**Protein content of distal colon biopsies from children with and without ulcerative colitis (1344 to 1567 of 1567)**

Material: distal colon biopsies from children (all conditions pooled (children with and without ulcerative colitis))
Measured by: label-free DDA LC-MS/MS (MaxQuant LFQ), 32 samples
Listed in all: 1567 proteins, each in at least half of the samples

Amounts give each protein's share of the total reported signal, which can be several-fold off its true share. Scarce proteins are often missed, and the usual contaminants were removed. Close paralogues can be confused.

| Symbol | Protein | Share (ppm) | Found in |
| --- | --- | --- | --- |
| SERPINF1 | Pigment epithelium-derived factor | 29 | 23/32 |
| PDLIM7 | PDZ and LIM domain protein 7 | 29 | 21/32 |
| LRP1 | Prolow-density lipoprotein receptor-related protein 1 | 29 | 25/32 |
| CISD2 | CDGSH iron-sulfur domain-containing protein 2 | 29 | 19/32 |
| OSTF1 | Osteoclast-stimulating factor 1 | 29 | 19/32 |
| METAP1 | Methionine aminopeptidase 1 | 29 | 26/32 |
| DHRS11 | Dehydrogenase/reductase SDR family member 11 | 29 | 17/32 |
| CASP6 | Caspase-6 | 29 | 28/32 |
| MTCH2 | Mitochondrial carrier homolog 2 | 29 | 22/32 |
| TSN | Translin | 29 | 16/32 |
| CA4 | Carbonic anhydrase 4 | 29 | 21/32 |
| PSMD4 | 26S proteasome non-ATPase regulatory subunit 4 | 29 | 16/32 |
| PEPD | Xaa-Pro dipeptidase | 29 | 32/32 |
| CRELD2 | Protein disulfide isomerase CRELD2 | 29 | 22/32 |
| NAP1L4 | Nucleosome assembly protein 1-like 4 | 28 | 22/32 |
| CD163L1 | Scavenger receptor cysteine-rich type 1 protein M160 | 28 | 21/32 |
| GNG2 | Guanine nucleotide-binding protein G(I)/G(S)/G(O) subunit gamma-2 | 28 | 20/32 |
| CAB39 | Calcium-binding protein 39 | 28 | 23/32 |
| SAMM50 | Sorting and assembly machinery component 50 homolog | 28 | 22/32 |
| MLEC | Malectin | 28 | 20/32 |
| BZW1 | eIF5-mimic protein 2 | 28 | 21/32 |
| GGH | Gamma-glutamyl hydrolase | 28 | 17/32 |
| CSK | Tyrosine-protein kinase CSK | 28 | 20/32 |
| PLCG2 | 1-phosphatidylinositol 4,5-bisphosphate phosphodiesterase gamma-2 | 28 | 20/32 |
| FKBP2 | Peptidyl-prolyl cis-trans isomerase FKBP2 | 28 | 22/32 |
| SCCPDH | Saccharopine dehydrogenase-like oxidoreductase | 28 | 20/32 |
| CPNE1 | Copine-1 | 28 | 21/32 |
| COLGALT1 | Procollagen galactosyltransferase 1 | 27 | 19/32 |
| ADD3 | Gamma-adducin | 27 | 21/32 |
| ENO2/ENO3 | Gamma-enolase | 27 | 24/32 |
| EMD | Emerin | 27 | 21/32 |
| FAM3C | Protein FAM3C | 27 | 18/32 |
| RAD50 | DNA repair protein RAD50 | 27 | 28/32 |
| TBXAS1 | Thromboxane-A synthase | 27 | 20/32 |
| IGLV3-25/IGLV3-27 | Immunoglobulin lambda variable 3-25 | 27 | 18/32 |
| GLUL | Glutamine synthetase | 27 | 16/32 |
| ACOT13 | Acyl-coenzyme A thioesterase 13 | 27 | 17/32 |
| RAB21 | Ras-related protein Rab-21 | 27 | 17/32 |
| PRKAR1A | cAMP-dependent protein kinase type I-alpha regulatory subunit | 27 | 24/32 |
| COQ8A | Atypical kinase COQ8A, mitochondrial | 26 | 17/32 |
| CELF2 | CUGBP Elav-like family member 2 | 26 | 24/32 |
| CLINT1 | Clathrin interactor 1 | 26 | 24/32 |
| NDUFA12 | NADH dehydrogenase [ubiquinone] 1 alpha subcomplex subunit 12 | 26 | 25/32 |
| PECAM1 | Platelet endothelial cell adhesion molecule | 26 | 21/32 |
| RANBP2 | E3 SUMO-protein ligase RanBP2 | 26 | 29/32 |
| FBP1 | Fructose-1,6-bisphosphatase 1 | 26 | 27/32 |
| ACSF2 | Medium-chain acyl-CoA ligase ACSF2, mitochondrial | 25 | 18/32 |
| SEC16A | Protein transport protein Sec16A | 25 | 23/32 |
| VAMP8 | Vesicle-associated membrane protein 8 | 25 | 18/32 |
| SLC1A5 | Neutral amino acid transporter B(0) | 25 | 22/32 |
| CAPRIN1 | Caprin-1 | 25 | 21/32 |
| UCHL1 | Ubiquitin carboxyl-terminal hydrolase isozyme L1 | 25 | 21/32 |
| HPRT1 | Hypoxanthine-guanine phosphoribosyltransferase | 25 | 26/32 |
| COASY | Bifunctional coenzyme A synthase | 25 | 22/32 |
| CHMP1B | Charged multivesicular body protein 1b | 25 | 19/32 |
| TMCO1 | Calcium load-activated calcium channel | 25 | 24/32 |
| NAE1 | NEDD8-activating enzyme E1 regulatory subunit | 25 | 25/32 |
| RPS24 | Small ribosomal subunit protein eS24 | 25 | 18/32 |
| CLPP | ATP-dependent Clp protease proteolytic subunit, mitochondrial | 24 | 22/32 |
| MESD | LRP chaperone MESD | 24 | 16/32 |
| THYN1 | Thymocyte nuclear protein 1 | 24 | 27/32 |
| MAT2B | Methionine adenosyltransferase 2 subunit beta | 24 | 19/32 |
| NUP93 | Nuclear pore complex protein Nup93 | 24 | 25/32 |
| SF1 | Splicing factor 1 | 24 | 19/32 |
| LTBP4 | Latent-transforming growth factor beta-binding protein 4 | 24 | 18/32 |
| PDE12 | 2',5'-phosphodiesterase 12 | 24 | 27/32 |
| CRYL1 | Lambda-crystallin homolog | 24 | 17/32 |
| ACSL4 | Long-chain-fatty-acid--CoA ligase 4 | 23 | 21/32 |
| FBN2 | Fibrillin-2 | 23 | 20/32 |
| DDX46 | Probable ATP-dependent RNA helicase DDX46 | 23 | 24/32 |
| APOD | Apolipoprotein D | 23 | 22/32 |
| NUDT5 | ADP-sugar pyrophosphatase | 23 | 21/32 |
| IGKV4-1 | Immunoglobulin kappa variable 4-1 | 23 | 20/32 |
| CAVIN2 | Caveolae-associated protein 2 | 23 | 16/32 |
| RALB | Ras-related protein Ral-B | 23 | 17/32 |
| U2AF2 | Splicing factor U2AF 65 kDa subunit | 23 | 18/32 |
| GPD1L | Glycerol-3-phosphate dehydrogenase 1-like protein | 22 | 26/32 |
| QDPR | Dihydropteridine reductase | 22 | 19/32 |
| LARP1 | La-related protein 1 | 22 | 26/32 |
| DGKA | Diacylglycerol kinase alpha | 22 | 21/32 |
| KLC4 | Kinesin light chain 4 | 22 | 20/32 |
| IDH3B | Isocitrate dehydrogenase [NAD] subunit beta, mitochondrial | 22 | 18/32 |
| TOMM5 | Mitochondrial import receptor subunit TOM5 homolog | 22 | 20/32 |
| RECQL | ATP-dependent DNA helicase Q1 | 22 | 24/32 |
| TWF2 | Twinfilin-2 | 21 | 21/32 |
| RAB25 | Ras-related protein Rab-25 | 21 | 16/32 |
| CRAT | Carnitine O-acetyltransferase | 21 | 24/32 |
| SRSF5 | Serine/arginine-rich splicing factor 5 | 21 | 23/32 |
| VCAN | Versican core protein | 21 | 19/32 |
| MARS1 | Methionine--tRNA ligase, cytoplasmic | 21 | 19/32 |
| PDIA5 | Protein disulfide-isomerase A5 | 20 | 17/32 |
| MTPN | Myotrophin | 20 | 18/32 |
| PSMD14 | 26S proteasome non-ATPase regulatory subunit 14 | 20 | 24/32 |
| CHTOP | Chromatin target of PRMT1 protein | 20 | 17/32 |
| PSMD6 | 26S proteasome non-ATPase regulatory subunit 6 | 20 | 22/32 |
| CD2AP | CD2-associated protein | 20 | 17/32 |
| ALDOC | Fructose-bisphosphate aldolase C | 20 | 20/32 |
| ST6GAL1 | Beta-galactoside alpha-2,6-sialyltransferase 1 | 20 | 18/32 |
| UBXN1 | UBX domain-containing protein 1 | 20 | 21/32 |
| ELMO1 | Engulfment and cell motility protein 1 | 20 | 21/32 |
| PDCD5 | Programmed cell death protein 5 | 20 | 23/32 |
| GBE1 | 1,4-alpha-glucan-branching enzyme | 20 | 17/32 |
| MAP2K2 | Dual specificity mitogen-activated protein kinase kinase 2 | 19 | 17/32 |
| ARHGEF7 | Rho guanine nucleotide exchange factor 7 | 19 | 22/32 |
| GAA | Lysosomal alpha-glucosidase | 19 | 18/32 |
| SETD3 | Actin-histidine N-methyltransferase | 19 | 17/32 |
| CD47 | Leukocyte surface antigen CD47 | 19 | 21/32 |
| EPS8L2 | Epidermal growth factor receptor kinase substrate 8-like protein 2 | 19 | 23/32 |
| STAB1 | Stabilin-1 | 19 | 21/32 |
| EIF4G2 | Eukaryotic translation initiation factor 4 gamma 2 | 19 | 19/32 |
| SART3 | Spliceosome associated factor 3, U4/U6 recycling protein | 19 | 18/32 |
| SHMT1 | Serine hydroxymethyltransferase, cytosolic | 19 | 20/32 |
| ABI1 | Abl interactor 1 | 18 | 18/32 |
| ACSL1 | Long-chain-fatty-acid--CoA ligase 1 | 18 | 20/32 |
| SH3GLB1 | Endophilin-B1 | 18 | 18/32 |
| HK3 | Hexokinase-3 | 18 | 16/32 |
| PRKCB | Protein kinase C beta type | 18 | 21/32 |
| ITIH4 | Inter-alpha-trypsin inhibitor heavy chain H4 | 17 | 20/32 |
| UBA5 | Ubiquitin-like modifier-activating enzyme 5 | 17 | 18/32 |
| LARS1 | Leucine--tRNA ligase, cytoplasmic | 17 | 18/32 |
| MUC13 | Mucin-13 | 17 | 20/32 |
| ICAM3 | Intercellular adhesion molecule 3 | 17 | 21/32 |
| PRMT1 | Protein arginine N-methyltransferase 1 | 17 | 16/32 |
| DDX42 | ATP-dependent RNA helicase DDX42 | 17 | 22/32 |
| NCEH1 | Neutral cholesterol ester hydrolase 1 | 17 | 17/32 |
| WASHC2C | WASH complex subunit 2C | 17 | 26/32 |
| PRKAA1 | 5'-AMP-activated protein kinase catalytic subunit alpha-1 | 16 | 22/32 |
| RETSAT | All-trans-retinol 13,14-reductase | 16 | 19/32 |
| PC | Pyruvate carboxylase, mitochondrial | 16 | 21/32 |
| GOLIM4 | Golgi integral membrane protein 4 | 16 | 17/32 |
| UAP1 | UDP-N-acetylhexosamine pyrophosphorylase | 16 | 18/32 |
| SMTN | Smoothelin | 16 | 19/32 |
| RNF213 | E3 ubiquitin-protein ligase RNF213 | 16 | 17/32 |
| MACROH2A2 | Core histone macro-H2A.2 | 16 | 16/32 |
| CD177 | CD177 antigen | 16 | 21/32 |
| NDUFB8 | NADH dehydrogenase [ubiquinone] 1 beta subcomplex subunit 8, mitochondrial | 16 | 20/32 |
| PABPC4 | Polyadenylate-binding protein 4 | 16 | 23/32 |
| EMC1 | ER membrane protein complex subunit 1 | 16 | 21/32 |
| LEMD2 | LEM domain-containing protein 2 | 16 | 16/32 |
| GCDH | Glutaryl-CoA dehydrogenase, mitochondrial | 16 | 23/32 |
| HSD17B2 | 17-beta-hydroxysteroid dehydrogenase type 2 | 16 | 20/32 |
| LPCAT2 | Lysophosphatidylcholine acyltransferase 2 | 16 | 20/32 |
| CD40 | Tumor necrosis factor receptor superfamily member 5 | 15 | 17/32 |
| LETM1 | Mitochondrial proton/calcium exchanger protein | 15 | 23/32 |
| YTHDF2 | YTH domain-containing family protein 2 | 15 | 20/32 |
| NME3 | Nucleoside diphosphate kinase 3 | 15 | 24/32 |
| MECP2 | Methyl-CpG-binding protein 2 | 15 | 17/32 |
| BDH2 | Dehydrogenase/reductase SDR family member 6 | 15 | 16/32 |
| MRPL43 | Large ribosomal subunit protein mL43 | 15 | 20/32 |
| FKBP9 | Peptidyl-prolyl cis-trans isomerase FKBP9 | 15 | 17/32 |
| CAVIN3 | Caveolae-associated protein 3 | 15 | 17/32 |
| UBA2 | SUMO-activating enzyme subunit 2 | 14 | 19/32 |
| ITPR3 | Inositol 1,4,5-trisphosphate-gated calcium channel ITPR3 | 14 | 22/32 |
| DGLUCY | D-glutamate cyclase, mitochondrial | 14 | 19/32 |
| SEC23IP | SEC23-interacting protein | 14 | 21/32 |
| DPM1 | Dolichol-phosphate mannosyltransferase subunit 1 | 14 | 16/32 |
| C4BPA | C4b-binding protein alpha chain | 14 | 17/32 |
| PEX11B | Peroxisomal membrane protein 11B | 14 | 17/32 |
| SERPIND1 | Heparin cofactor 2 | 14 | 19/32 |
| SH3GLB2 | Endophilin-B2 | 14 | 16/32 |
| FNDC3A | Fibronectin type-III domain-containing protein 3A | 14 | 17/32 |
| ELOB | Elongin-B | 14 | 16/32 |
| AP1M2 | AP-1 complex subunit mu-2 | 14 | 19/32 |
| NDUFA8 | NADH dehydrogenase [ubiquinone] 1 alpha subcomplex subunit 8 | 13 | 16/32 |
| IGFBP7 | Insulin-like growth factor-binding protein 7 | 13 | 18/32 |
| LAMC2 | Laminin subunit gamma-2 | 13 | 23/32 |
| LTBP1 | Latent-transforming growth factor beta-binding protein 1 | 13 | 19/32 |
| ROCK2 | Rho-associated protein kinase 2 | 13 | 22/32 |
| EIF2A | Eukaryotic translation initiation factor 2A | 13 | 18/32 |
| ERAP2 | Endoplasmic reticulum aminopeptidase 2 | 13 | 18/32 |
| PPP5C | Serine/threonine-protein phosphatase 5 | 13 | 16/32 |
| ABHD10 | Palmitoyl-protein thioesterase ABHD10, mitochondrial | 13 | 17/32 |
| XPO1 | Exportin-1 | 13 | 17/32 |
| GPT | Alanine aminotransferase 1 | 12 | 17/32 |
| PHF5A | PHD finger-like domain-containing protein 5A | 12 | 17/32 |
| PLPBP | Pyridoxal phosphate homeostasis protein | 12 | 17/32 |
| ETF1 | Eukaryotic peptide chain release factor subunit 1 | 12 | 20/32 |
| ATXN2L | Ataxin-2-like protein | 12 | 19/32 |
| CKAP5 | Cytoskeleton-associated protein 5 | 12 | 22/32 |
| PRPF40A | Pre-mRNA-processing factor 40 homolog A | 12 | 17/32 |
| LLGL2 | LLGL scribble cell polarity complex component 2 | 12 | 16/32 |
| LRG1 | Leucine-rich alpha-2-glycoprotein | 12 | 17/32 |
| SLC3A2 | Amino acid transporter heavy chain SLC3A2 | 12 | 16/32 |
| PITPNB | Phosphatidylinositol transfer protein beta isoform | 12 | 16/32 |
| PRKCD | Protein kinase C delta type | 12 | 17/32 |
| HEBP1 | Heme-binding protein 1 | 12 | 16/32 |
| MYO7B | Unconventional myosin-VIIb | 11 | 16/32 |
| GDI1 | Rab GDP dissociation inhibitor alpha | 11 | 19/32 |
| MRPL13 | Large ribosomal subunit protein uL13m | 11 | 21/32 |
| SOD3 | Extracellular superoxide dismutase [Cu-Zn] | 11 | 21/32 |
| PRCP | Lysosomal Pro-X carboxypeptidase | 11 | 21/32 |
| CRIP2 | Cysteine-rich protein 2 | 11 | 19/32 |
| XRN2 | 5'-3' exoribonuclease 2 | 11 | 16/32 |
| DDX23 | Probable ATP-dependent RNA helicase DDX23 | 11 | 17/32 |
| MBOAT7 | Membrane-bound acylglycerophosphatidylinositol O-acyltransferase MBOAT7 | 11 | 17/32 |
| STRN | Striatin | 11 | 18/32 |
| VWA1 | von Willebrand factor A domain-containing protein 1 | 11 | 16/32 |
| SCO2 | Protein SCO2 homolog, mitochondrial | 11 | 19/32 |
| PUF60 | Poly(U)-binding-splicing factor PUF60 | 11 | 16/32 |
| UBAP2L | Ubiquitin-associated protein 2-like | 10 | 21/32 |
| ATP6V0D1 | V-type proton ATPase subunit d 1 | 10 | 21/32 |
| RUFY1 | RUN and FYVE domain-containing protein 1 | 10 | 16/32 |
| LONP1 | Lon protease homolog, mitochondrial | 10 | 16/32 |
| RAB13 | Ras-related protein Rab-13 | 10 | 17/32 |
| VWA5A | von Willebrand factor A domain-containing protein 5A | 10 | 16/32 |
| HMGN3 | High mobility group nucleosome-binding domain-containing protein 3 | 9.8 | 22/32 |
| OXSR1 | Serine/threonine-protein kinase OSR1 | 9.7 | 16/32 |
| EIF5B | Eukaryotic translation initiation factor 5B | 9.4 | 18/32 |
| IGF2R | Cation-independent mannose-6-phosphate receptor | 9.3 | 17/32 |
| COX7C | Cytochrome c oxidase subunit 7C, mitochondrial | 9.3 | 16/32 |
| TPMT | Thiopurine S-methyltransferase | 9.2 | 20/32 |
| STXBP3 | Syntaxin-binding protein 3 | 9.1 | 16/32 |
| RDH13 | Retinol dehydrogenase 13 | 8.9 | 16/32 |
| PADI2 | Protein-arginine deiminase type-2 | 8.7 | 16/32 |
| ECHDC1 | Ethylmalonyl-CoA decarboxylase | 8.6 | 17/32 |
| SERPINF2 | Alpha-2-antiplasmin | 8.4 | 17/32 |
| PLGRKT | Plasminogen receptor (KT) | 8.3 | 16/32 |
| DDX21 | Nucleolar RNA helicase 2 | 7.8 | 17/32 |
| MUC4 | Mucin 4, cell surface associated | 7.6 | 17/32 |
| PCYT2 | Ethanolamine-phosphate cytidylyltransferase | 7.4 | 18/32 |
| SNX5 | Sorting nexin-5 | 7.3 | 16/32 |
| RAB5A | Ras-related protein Rab-5A | 6.9 | 18/32 |
| ABR | Active breakpoint cluster region-related protein | 6.9 | 16/32 |
| PRAF2 | PRA1 family protein 2 | 6.2 | 17/32 |